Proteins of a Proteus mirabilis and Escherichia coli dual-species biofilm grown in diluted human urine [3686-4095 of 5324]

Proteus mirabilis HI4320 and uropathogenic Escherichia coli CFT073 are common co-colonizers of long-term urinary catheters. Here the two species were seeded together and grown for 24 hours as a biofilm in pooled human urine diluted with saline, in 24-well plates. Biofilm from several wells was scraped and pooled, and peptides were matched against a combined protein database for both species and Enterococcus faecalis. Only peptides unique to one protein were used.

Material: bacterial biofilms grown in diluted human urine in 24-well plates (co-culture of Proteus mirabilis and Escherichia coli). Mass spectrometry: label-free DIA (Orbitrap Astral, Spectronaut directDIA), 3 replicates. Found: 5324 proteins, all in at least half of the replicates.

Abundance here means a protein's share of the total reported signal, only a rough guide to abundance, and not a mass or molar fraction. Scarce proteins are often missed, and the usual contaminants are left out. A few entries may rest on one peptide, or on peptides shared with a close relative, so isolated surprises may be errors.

rank	id	protein	organism	amount (ppm)
3686	WP_001443153.1	cephalosporin-hydrolyzing class C beta-lactamase EC-5		23
3687	WP_004243459.1	PhoP/PhoQ regulator MgrB		23
3688	WP_004244574.1	BPSS1780 family membrane protein		23
3689	WP_004245653.1	DNA polymerase III subunit psi		23
3690	WP_001153615.1	protein SlyX		23
3691	WP_004244110.1	cell division protein FtsA		23
3692	WP_000401593.1	amino acid permease		23
3693	WP_170827695.1	23S rRNA (guanosine(2251)-2'-O)-methyltransferase RlmB		23
3694	WP_000060963.1			23
3695	WP_001066372.1	glutamine amidotransferase		23
3696	WP_001230983.1	endonuclease/exonuclease/phosphatase family protein		23
3697	chbG	Chitooligosaccharide deacetylase	Proteus mirabilis	23
3698	WP_004244452.1	molybdate ABC transporter substrate-binding protein		23
3699	cca	Multifunctional CCA protein	Escherichia coli	23
3700	WP_001282781.1			23
3701	WP_001241357.1	Fe-S cluster assembly transcriptional regulator IscR		22
3702	fadJ	Fatty acid oxidation complex subunit alpha	Escherichia coli	22
3703	WP_000589804.1	tripartite tricarboxylate transporter substrate binding protein		22
3704	WP_000075744.1	cell division protein FtsQ		22
3705	WP_004243074.1	septation protein A		22
3706	WP_000417824.1	sigma-54-dependent Fis family transcriptional regulator		22
3707	WP_012368641.1			22
3708	WP_004245251.1	pirin family protein		22
3709	WP_012368018.1			22
3710	WP_000331451.1	iron-sulfur cluster repair protein YtfE		22
3711	WP_001283421.1	excinuclease ABC subunit UvrC		22
3712	frdD	Fumarate reductase subunit D	Proteus mirabilis	22
3713	WP_000699223.1	ADP-heptose--LPS heptosyltransferase RfaF		22
3714	WP_012367905.1			22
3715	WP_004245434.1	hypothetical protein		22
3716	WP_000173466.1	formate-dependent phosphoribosylglycinamide formyltransferase		22
3717	WP_000040136.1	purine nucleoside phosphorylase YfiH		22
3718	WP_000786399.1	DNA polymerase III subunit chi		22
3719	WP_004245301.1	3-deoxy-manno-octulosonate-8-phosphatase KdsC		22
3720	WP_004242974.1	XylR family transcriptional regulator		22
3721	WP_000367158.1	Fe-S cluster assembly scaffold SufA		22
3722	WP_004242697.1	2OG-Fe(II) oxygenase		22
3723	WP_001294595.1	methionine ABC transporter permease MetI		22
3724	WP_012367739.1			22
3725	WP_000569711.1	esterase		22
3726	WP_000172749.1	NADH-quinone oxidoreductase subunit NuoI		22
3727	WP_001158929.1	Fe3+-hydroxamate ABC transporter ATP-binding protein FhuC		22
3728	WP_000085248.1	YnjH family protein		22
3729	WP_000023919.1	LutB/LldF family L-lactate oxidation iron-sulfur protein		22
3730	pdxA	4-hydroxythreonine-4-phosphate dehydrogenase	Escherichia coli	22
3731	WP_012368897.1	restriction endonuclease		22
3732	WP_001305111.1	undecaprenyl-diphosphate phosphatase		22
3733	trmD	tRNA (guanine-N(1)-)-methyltransferase	Proteus mirabilis	22
3734	yheS	Probable ATP-binding protein YheS	Escherichia coli	22
3735	WP_012367996.1	isoprenylcysteine carboxylmethyltransferase family protein		22
3736	WP_001200455.1	ferrous iron transporter A		22
3737	WP_004246114.1	transcription/translation regulatory transformer protein RfaH		22
3738	WP_000370546.1	hypothetical protein		22
3739	WP_004242790.1	iron ABC transporter ATP-binding protein FetA		22
3740	WP_000858214.1	C4-dicarboxylate transporter DctC		22
3741	WP_004249529.1	YidB family protein		22
3742	WP_012367481.1	SmdA family multidrug ABC transporter permease/ATP-binding protein		22
3743	WP_000786345.1	bifunctional DNA-binding transcriptional regulator/O6-methylguanine-DNA methyltransferase Ada		22
3744	WP_004246023.1	formaldehyde-responsive transcriptional repressor FrmR		22
3745	WP_000269506.1	DNA-binding transcriptional activator PunR		22
3746	WP_000855032.1			22
3747	malK	Maltose/maltodextrin import ATP-binding protein MalK	Escherichia coli	22
3748	WP_001166395.1	4-hydroxy-3-methylbut-2-enyl diphosphate reductase		22
3749	rsd	Regulator of sigma D	Escherichia coli	22
3750	WP_000799911.1	DNA replication protein DnaC		22
3751	WP_000478680.1	aminodeoxychorismate lyase		22
3752	WP_004248572.1	DNA mismatch repair endonuclease MutH		22
3753	WP_001298062.1	HTH-type transcriptional regulator PapX		21
3754	WP_012367848.1			21
3755	WP_012367472.1			21
3756	WP_001312137.1	type I DNA topoisomerase		21
3757	WP_000018633.1	DUF2526 family protein YdcY		21
3758	WP_001226933.1	acid phosphatase AphA		21
3759	WP_004243980.1	substrate-binding domain-containing protein		21
3760	yccX	Acylphosphatase	Escherichia coli	21
3761	WP_001286206.1	gamma carbonic anhydrase family protein		21
3762	WP_000800178.1	SDR family oxidoreductase		21
3763	WP_012367919.1			21
3764	WP_000027205.1	arginine ABC transporter ATP-binding protein ArtP		21
3765	WP_004244601.1	type A chloramphenicol O-acetyltransferase		21
3766	WP_012367590.1			21
3767	WP_000349942.1	L-carnitine CoA-transferase		21
3768	WP_001212613.1			21
3769	WP_004246352.1	UDP-N-acetylglucosamine--undecaprenyl-phosphate N-acetylglucosaminephosphotransferase		21
3770	WP_012368670.1			21
3771	WP_012368248.1			21
3772	WP_000809051.1	RNA polymerase factor sigma-54		21
3773	WP_000115888.1	ClbS/DfsB family four-helix bundle protein		21
3774	WP_000059111.1	chromosomal replication initiator protein DnaA		21
3775	WP_001120270.1	helix-hairpin-helix domain-containing protein		21
3776	WP_000042632.1	lipoyl synthase		21
3777	WP_004243253.1	YchJ family protein		21
3778	WP_004250409.1	lactate utilization protein C		21
3779	WP_012368535.1	type II toxin-antitoxin system VapB family antitoxin		21
3780	WP_001296197.1	adenosylcobinamide-GDP ribazoletransferase		21
3781	WP_000847882.1	UPF0149 family protein YecA		21
3782	WP_004242957.1	multidrug transporter subunit MdtN		21
3783	WP_016235027.1			21
3784	WP_000679819.1	esterase		21
3785	WP_004244537.1	HAAAP family serine/threonine permease		21
3786	WP_000077285.1	flavin reductase family protein		21
3787	WP_004246276.1	metal-binding protein ZinT		21
3788	WP_000120946.1			21
3789	WP_012368676.1	DUF1454 family protein		21
3790	WP_001273000.1	L-cystine ABC transporter ATP-binding protein TcyN		21
3791	WP_000823885.1	stress-induced protein YchH		21
3792	WP_004243964.1	LutB/LldF family L-lactate oxidation iron-sulfur protein		21
3793	WP_012367718.1			21
3794	WP_000137653.1	uroporphyrinogen decarboxylase		21
3795	WP_012368505.1	HesA/MoeB/ThiF family protein		21
3796	WP_004244785.1	shikimate kinase AroL		21
3797	WP_000612644.1	NADH-quinone oxidoreductase subunit NuoK		21
3798	WP_004243171.1	AI-2E family transporter YdiK		21
3799	dnaB	Replicative DNA helicase DnaB	Escherichia coli	21
3800	WP_000373936.1	NAD(+) diphosphatase		21
3801	glnD	Bifunctional uridylyltransferase/uridylyl-removing enzyme	Escherichia coli	21
3802	WP_000920791.1	electron transport complex subunit RsxG		21
3803	WP_000876055.1	two-component system sensor histidine kinase RcsC		21
3804	WP_004243725.1	LacI family DNA-binding transcriptional regulator		21
3805	WP_001221940.1	HyaD/HybD family hydrogenase maturation endopeptidase		21
3806	nagK	N-acetyl-D-glucosamine kinase	Escherichia coli	21
3807	WP_001276008.1	cell division protein ZapA		21
3808	WP_000331377.1	formate dehydrogenase O subunit beta		21
3809	WP_012368644.1			21
3810	WP_000620540.1	DNA polymerase III subunit delta		21
3811	WP_000202113.1	TetR/AcrR family transcriptional regulator		21
3812	WP_001189652.1	multicopper oxidase CueO		21
3813	WP_012368603.1	lactate utilization protein C		20
3814	WP_004248675.1	PapC/FimD family outer membrane usher protein		20
3815	WP_017827570.1	DsbA family protein		20
3816	WP_000047434.1	putative ABC transporter substrate-binding protein YdcS		20
3817	WP_000191257.1	inner membrane protein YhjD		20
3818	WP_000425463.1	S-formylglutathione hydrolase		20
3819	WP_004244246.1	1-phosphofructokinase		20
3820	WP_001260849.1	serine protease		20
3821	WP_002364832.1	type II-A CRISPR-associated protein Csn2		20
3822	selU	tRNA 2-selenouridine synthase	Proteus mirabilis	20
3823	WP_012368703.1			20
3824	WP_001170168.1	asparaginase		20
3825	WP_001001736.1	glycosyltransferase		20
3826	WP_000146146.1	type V toxin-antitoxin system endoribonuclease antitoxin GhoS		20
3827	WP_012367876.1	hypothetical protein		20
3828	WP_012367874.1			20
3829	WP_000675178.1	two-component system sensor histidine kinase BaeS		20
3830	WP_004249666.1	dTDP-4-amino-4,6-dideoxy-D-galactose acyltransferase		20
3831	WP_012368104.1	SLC13 family permease		20
3832	WP_004243480.1	D-serine/D-alanine/glycine transporter		20
3833	WP_001295958.1	kdo(2)-lipid IV(A) lauroyltransferase		20
3834	WP_000337350.1	colibactin biosynthesis dehydrogenase ClbF		20
3835	WP_012368274.1			20
3836	WP_004247995.1	acyl-CoA thioester hydrolase/BAAT C-terminal domain-containing protein		20
3837	WP_004249657.1	DUF484 domain-containing protein		20
3838	WP_000023081.1	type I pantothenate kinase		20
3839	WP_004249011.1	Hcp family type VI secretion system effector		20
3840	WP_001072749.1			20
3841	WP_004244453.1	molybdate ABC transporter permease subunit		20
3842	WP_004246507.1	chromosomal replication initiator protein DnaA		20
3843	WP_012367720.1	type VI secretion system protein TssA		20
3844	WP_000422211.1	microcin J25 efflux ABC transporter YojI		20
3845	WP_000648563.1	DNA-binding transcriptional regulator YafC		20
3846	xerD	Tyrosine recombinase XerD	Proteus mirabilis	20
3847	WP_000111240.1	2-octaprenyl-6-methoxyphenyl hydroxylase		20
3848	WP_000254701.1	protein-L-isoaspartate O-methyltransferase		20
3849	WP_004247825.1	DNA polymerase III subunit delta'		20
3850	WP_000778067.1	periplasmic nitrate reductase subunit alpha		20
3851	WP_004249182.1	BMC domain-containing protein		20
3852	WP_000802080.1	lipoprotein NlpI		20
3853	rnpA	Ribonuclease P protein component	Escherichia coli	20
3854	WP_012368348.1			20
3855	WP_000923726.1	1,6-anhydro-N-acetylmuramyl-L-alanine amidase AmpD		20
3856	WP_000337665.1	hydrogenase nickel incorporation protein HypB		20
3857	WP_001298568.1	iron ABC transporter ATP-binding protein FetA		20
3858	WP_000850287.1	dimethylsulfoxide reductase subunit A		20
3859	rnhB	Ribonuclease HII	Proteus mirabilis	20
3860	WP_004249709.1	primosomal protein N'		20
3861	WP_012367520.1	Y4yA family PLP-dependent enzyme		20
3862	WP_000132075.1	low affinity tryptophan permease TnaB		20
3863	WP_001350408.1	maltose ABC transporter permease MalF		20
3864	WP_012367451.1	exonuclease subunit SbcD		20
3865	WP_004250169.1	hydrogenase 4 subunit B		20
3866	WP_004243100.1	envelope stress response membrane protein PspB		20
3867	WP_004248207.1	choline transporter		20
3868	WP_000626187.1	universal stress protein UspB		20
3869	WP_041707208.1	hypothetical protein		20
3870	WP_000190587.1	YlcI/YnfO family protein		20
3871	WP_012368558.1			20
3872	WP_000908554.1	N-acetyltransferase		19
3873	WP_000679501.1	DeoR/GlpR family DNA-binding transcription regulator		19
3874	WP_001529515.1	glutamate racemase		19
3875	WP_000656349.1	phosphotriesterase		19
3876	msrQ	Protein-methionine-sulfoxide reductase heme-binding subunit MsrQ	Escherichia coli	19
3877	WP_000528533.1	acetate uptake transporter		19
3878	WP_000802518.1	rod shape-determining protein MreC		19
3879	WP_004243086.1	tRNA 2-thiocytidine(32) synthetase TtcA		19
3880	WP_000204030.1	DNA polymerase III subunit psi		19
3881	WP_000922688.1	DUF808 domain-containing protein		19
3882	WP_004249835.1	PAAR domain-containing protein		19
3883	WP_000778808.1	aspartate 1-decarboxylase autocleavage activator PanM		19
3884	WP_000892031.1	AI-2E family transporter		19
3885	WP_004249416.1	metal-dependent hydrolase		19
3886	WP_000178690.1	NADH oxidoreductase		19
3887	dsbD	Thiol:disulfide interchange protein DsbD	Escherichia coli	19
3888	WP_021549256.1			19
3889	WP_000559889.1	low conductance mechanosensitive channel YnaI		19
3890	WP_000459361.1	bifunctional maltose regulon transcriptional repressor/cystathionine beta-lyase MalY		19
3891	WP_012368795.1	IMPACT family protein		19
3892	WP_000890295.1	glycyl radical diol dehydratase GrpM		19
3893	WP_000068677.1	trp operon repressor		19
3894	WP_000483824.1	divergent polysaccharide deacetylase family protein		19
3895	WP_012368281.1	acyl-CoA synthetase FdrA		19
3896	WP_000883041.1	glutaminase A		19
3897	WP_012368659.1	lipopolysaccharide heptosyltransferase RfaC		19
3898	WP_000804368.1	PhzF family isomerase		19
3899	WP_000082127.1	DUF2766 family protein YecJ		19
3900	WP_001304537.1			19
3901	WP_004242631.1	FadR/GntR family transcriptional regulator		19
3902	WP_000450738.1	LexA family transcriptional regulator		19
3903	WP_001098726.1	thioredoxin TrxC		19
3904	yegS	Probable lipid kinase YegS	Escherichia coli	19
3905	WP_000580316.1	spermidine/putrescine ABC transporter permease PotC		19
3906	WP_000444377.1	4-alpha-glucanotransferase		19
3907	WP_001267270.1	mechanosensitive channel protein		19
3908	WP_002362585.1	putative selenate reductase subunit YgfK		19
3909	WP_012367977.1	peptide ABC transporter substrate-binding protein		19
3910	WP_004243426.1	mechanosensitive ion channel domain-containing protein		19
3911	WP_000272824.1	glutamate/aspartate ABC transporter permease GltK		19
3912	WP_000469706.1	molecular chaperone		19
3913	WP_001223137.1	tRNA/rRNA methyltransferase		19
3914	WP_122083113.1	HTH-type transcriptional repressor FabR		19
3915	WP_000684812.1	RpiB/LacA/LacB family sugar-phosphate isomerase		19
3916	WP_000002907.1	diacylglycerol kinase		19
3917	WP_001305366.1	IclR family transcriptional regulator		19
3918	WP_000211810.1	enolase C-terminal domain-like protein		19
3919	WP_000406000.1	GNAT family acetyltransferase		19
3920	nagZ	Beta-hexosaminidase	Escherichia coli	19
3921	WP_000409908.1	MGMT family protein		19
3922	WP_012368808.1			19
3923	WP_004244475.1	molybdopterin synthase sulfur carrier subunit		18
3924	WP_012367452.1	branched-chain amino acid transport system II carrier protein		18
3925	WP_001059947.1	hydrogenase maturation carbamoyl dehydratase HypE		18
3926	WP_000140634.1	iron-enterobactin ABC transporter ATP-binding protein		18
3927	WP_004243168.1	hypothetical protein		18
3928	WP_012367889.1			18
3929	WP_000741758.1			18
3930	WP_004247102.1	flagellar biogenesis regulator UmoD		18
3931	WP_000437935.1	NUDIX hydrolase YfcD		18
3932	fadA	3-ketoacyl-CoA thiolase	Escherichia coli	18
3933	WP_012368741.1	YhbP family protein		18
3934	WP_000246149.1	2-C-methyl-D-erythritol 4-phosphate cytidylyltransferase		18
3935	WP_012367643.1	phage minor tail protein L		18
3936	WP_004253075.1	hypothetical protein		18
3937	WP_232504887.1			18
3938	WP_012367648.1			18
3939	WP_001114006.1	endonuclease VIII		18
3940	WP_000768217.1	F1C fimbrial major subunit FocA		18
3941	WP_012367778.1			18
3942	WP_001043146.1	pyruvate/proton symporter CstA		18
3943	WP_000440317.1	HTH-type transcriptional activator AaeR		18
3944	WP_004244184.1	cytochrome b		18
3945	WP_000216207.1	PTS glucitol/sorbitol transporter subunit IIA		18
3946	WP_001131161.1	FadR/GntR family transcriptional regulator		18
3947	WP_000123197.1	ribonuclease G		18
3948	WP_001518711.1	colibactin hybrid non-ribosomal peptide synthetase/type I polyketide synthase ClbB		18
3949	WP_012368089.1	DUF3383 domain-containing protein		18
3950	WP_000384413.1	co-chaperone HscB		18
3951	WP_000285789.1	4'-phosphopantetheinyl transferase AcpT		18
3952	WP_024182243.1			18
3953	pmfF	Putative minor fimbrial subunit PmfF	Proteus mirabilis	18
3954	WP_004246505.1	DNA replication/repair protein RecF		18
3955	WP_001295493.1	RidA family protein		18
3956	WP_000124608.1	YtjB family periplasmic protein		18
3957	WP_004245690.1	hydrogenase 4 subunit F		18
3958	rpmF	Large ribosomal subunit protein bL32	Proteus mirabilis	18
3959	WP_000514241.1	IclR family transcriptional regulator YiaJ		18
3960	WP_012367748.1	anti-virulence regulator CigR family protein		18
3961	WP_012368033.1			18
3962	WP_000360948.1	MmcQ/YjbR family DNA-binding protein		18
3963	WP_004244205.1	PTS galactosamine/N-acetylgalactosamine transporter subunit IIA		18
3964	WP_041707077.1			18
3965	WP_001304814.1	bacteriophage adsorption protein NfrA		18
3966	WP_000274617.1	AraC family transcriptional regulator		18
3967	WP_012368070.1	tetrathionate respiration response regulator TtrR		18
3968	WP_000528342.1	fumarate hydratase FumD		18
3969	nuoB	NADH-quinone oxidoreductase subunit B	Proteus mirabilis	18
3970	WP_000848173.1	FAD-NAD(P)-binding protein		18
3971	WP_004245657.1	DUF1435 family protein		18
3972	WP_004248618.1	tagatose bisphosphate family class II aldolase		18
3973	WP_001033350.1	C4-dicarboxylic acid transporter DauA		18
3974	WP_004247816.1	LysR family transcriptional regulator		18
3975	WP_001213570.1	5-amino-6-(5-phospho-D-ribitylamino)uracil phosphatase YigB		18
3976	WP_012367477.1	MFS transporter		18
3977	WP_001297973.1	DNA damage-inducible protein D		18
3978	WP_001157412.1	tRNA 2-thiocytidine(32) synthetase TtcA		18
3979	yhdE	dTTP/UTP pyrophosphatase	Escherichia coli	17
3980	WP_000110493.1	diaminopropionate ammonia-lyase		17
3981	WP_012368604.1			17
3982	WP_004245205.1	FKBP-type peptidyl-prolyl cis-trans isomerase		17
3983	trmA	tRNA/tmRNA (uracil-C(5))-methyltransferase	Proteus mirabilis	17
3984	WP_000853256.1	GlcG family protein		17
3985	WP_000014594.1	RNA chaperone/antiterminator CspA		17
3986	WP_000756838.1	cell division protein YceG		17
3987	WP_000025883.1	UDP-forming cellulose synthase catalytic subunit		17
3988	WP_000345753.1	gluconate 5-dehydrogenase		17
3989	WP_000846208.1	ADP-ribosylglycohydrolase family protein		17
3990	WP_004244560.1	translation initiation factor IF-1		17
3991	WP_001304790.1	uridine diphosphate-N-acetylglucosamine-binding protein YvcK		17
3992	nuoH	NADH-quinone oxidoreductase subunit H	Proteus mirabilis	17
3993	WP_001076194.1	NAD(P)H-dependent glycerol-3-phosphate dehydrogenase		17
3994	WP_004248273.1	response regulator		17
3995	WP_000157734.1	hypothetical protein		17
3996	WP_001241477.1	RNase E specificity factor CsrD		17
3997	WP_001445319.1	DNA-binding transcriptional regulator CecR		17
3998	WP_001158220.1	cystine ABC transporter permease		17
3999	WP_000762401.1	catabolite repressor/activator		17
4000	WP_004251618.1	helix-turn-helix domain-containing protein		17
4001	WP_001227048.1	glucuronide uptake porin UidC		17
4002	add	Adenosine deaminase	Proteus mirabilis	17
4003	WP_004247927.1	DUF2628 domain-containing protein		17
4004	WP_000697907.1	two-component system response regulator BasR		17
4005	WP_001207660.1	phage major tail tube protein		17
4006	WP_004247218.1	2-dehydropantoate 2-reductase		17
4007	WP_000494484.1	D-xylose utilization transcriptional activator XylR		17
4008	WP_000074482.1	MFS transporter		17
4009	WP_012368239.1	HTH-type transcriptional regulator SgrR		17
4010	WP_001314342.1	YjbF family lipoprotein		17
4011	wecF	TDP-N-acetylfucosamine:lipid II N-acetylfucosaminyltransferase	Escherichia coli	17
4012	WP_004243419.1	AI-2E family transporter		17
4013	WP_001304394.1	50S ribosomal protein L7/L12-serine acetyltransferase		17
4014	WP_012368486.1			17
4015	WP_000597705.1	DUF3261 domain-containing protein		17
4016	tilS	tRNA(Ile)-lysidine synthase	Proteus mirabilis	17
4017	WP_004249183.1	acetaldehyde dehydrogenase (acetylating)		17
4018	WP_004245415.1	hydrogenase maturation nickel metallochaperone HypA		17
4019	WP_000845407.1	H(+)/Cl(-) exchange transporter ClcA		17
4020	WP_000609663.1	fumarate reductase subunit FrdD		17
4021	WP_000763524.1	bifunctional anthranilate synthase glutamate amidotransferase component TrpG/anthranilate phosphoribosyltransferase TrpD		17
4022	WP_000383248.1	5-dehydro-4-deoxy-D-glucuronate isomerase		17
4023	iscA	Iron-binding protein IscA	Proteus mirabilis	17
4024	WP_000888695.1	L-ribulose-5-phosphate 4-epimerase		17
4025	WP_000759106.1	membrane integrity-associated transporter subunit PqiC		17
4026	WP_000838881.1	nicotinate-nucleotide adenylyltransferase		17
4027	WP_000771396.1	YdiY family protein		17
4028	WP_004243863.1	NO-inducible flavohemoprotein		17
4029	PMI2817	UPF0270 protein PMI2817	Proteus mirabilis	17
4030	dtd	D-aminoacyl-tRNA deacylase	Proteus mirabilis	17
4031	WP_000856744.1	transcription elongation factor GreB		17
4032	WP_004249712.1	1,4-dihydroxy-2-naphthoate polyprenyltransferase		17
4033	WP_001296239.1	Kdo(2)-lipid A phosphotransferase		17
4034	WP_000942350.1	2,3-diphosphoglycerate-dependent phosphoglycerate mutase GpmB		17
4035	pmfC	Outer membrane usher protein PmfC	Proteus mirabilis	17
4036	WP_000420115.1	ribonuclease BN		17
4037	WP_004252240.1	nicotinate-nucleotide adenylyltransferase		17
4038	fadI	3-ketoacyl-CoA thiolase	Escherichia coli	17
4039	WP_000257409.1	glutaminase B		17
4040	WP_012368835.1	calcium/sodium antiporter		17
4041	WP_012368563.1			17
4042	WP_000487654.1	lysophospholipase L2		17
4043	WP_004250316.1			17
4044	WP_004245875.1	TetR/AcrR family transcriptional regulator		17
4045	WP_012367852.1			17
4046	WP_004246362.1	HTH-type transcriptional activator IlvY		17
4047	WP_012368004.1	fimbria/pilus outer membrane usher protein		17
4048	WP_000197578.1	phosphate acyltransferase PlsX		17
4049	WP_041707089.1	DUF523 and DUF1722 domain-containing protein		16
4050	WP_026090399.1	cell division protein FtsB		16
4051	WP_000183964.1	methionine-oxo-acid transaminase		16
4052	WP_001296104.1	YdiH family protein		16
4053	WP_012368256.1	GNAT family N-acetyltransferase		16
4054	WP_001018494.1	sodium/proline symporter PutP		16
4055	WP_001338090.1	head decoration protein		16
4056	mutM	Formamidopyrimidine-DNA glycosylase	Escherichia coli	16
4057	WP_001177639.1	nitric oxide-sensing transcriptional repressor NsrR		16
4058	WP_012368448.1	OB-fold-containig protein		16
4059	WP_001026418.1	cytochrome c maturation protein CcmE		16
4060	WP_001304787.1	ATP-binding cassette domain-containing protein		16
4061	fdhD	Sulfur carrier protein FdhD	Escherichia coli	16
4062	WP_004246695.1	MgtC/SapB family protein		16
4063	WP_012368566.1	PTS N,N'-diacetylchitobiose transporter subunit IIC		16
4064	WP_000770889.1	colanic acid biosynthesis pyruvyl transferase WcaK		16
4065	yqhA	UPF0114 protein YqhA	Escherichia coli	16
4066	WP_000654598.1	bifunctional biotin--[acetyl-CoA-carboxylase] ligase/biotin operon repressor BirA		16
4067	WP_004242789.1	iron export ABC transporter permease subunit FetB		16
4068	WP_000548294.1	DNA-binding transcriptional regulator YeiE		16
4069	WP_000226409.1	glyoxylate bypass operon transcriptional repressor IclR		16
4070	WP_004247909.1	helix-turn-helix domain-containing protein		16
4071	WP_000739679.1	glycosyltransferase		16
4072	WP_004248209.1	fimbrial protein		16
4073	cybC	Soluble cytochrome b562	Escherichia coli	16
4074	WP_001351065.1	MFS transporter		16
4075	WP_001304379.1	nitrate reductase Z subunit alpha		16
4076	WP_000833684.1	Uxu operon transcriptional regulator		16
4077	WP_012368863.1	hypothetical protein		16
4078	WP_000975445.1	S/F1C fimbrial biogenesis chaperone SfaE/FocC		16
4079	WP_000282228.1	bacteriocin immunity protein		16
4080	WP_004246740.1	tripartite tricarboxylate transporter permease		16
4081	WP_000495395.1	DUF1116 domain-containing protein		16
4082	WP_004252542.1			16
4083	WP_004244957.1	ParB N-terminal domain-containing protein		16
4084	queA	S-adenosylmethionine:tRNA ribosyltransferase-isomerase	Escherichia coli	16
4085	WP_001304818.1	5-(carboxyamino)imidazole ribonucleotide mutase		16
4086	WP_001136915.1	HPr family phosphocarrier protein		16
4087	WP_004246149.1	DeoR family transcriptional regulator		16
4088	WP_012368654.1			16
4089	WP_001160110.1	respiratory nitrate reductase subunit gamma		16
4090	WP_001102123.1	(Fe-S)-binding protein		16
4091	lnt	Apolipoprotein N-acyltransferase	Escherichia coli	16
4092	WP_001065497.1	stress response kinase SrkA		16
4093	WP_000092909.1	cadaverine/lysine antiporter		16
4094	WP_004244501.1	molybdopterin-synthase adenylyltransferase MoeB		16
4095	dmsD	Tat proofreading chaperone DmsD	Escherichia coli	16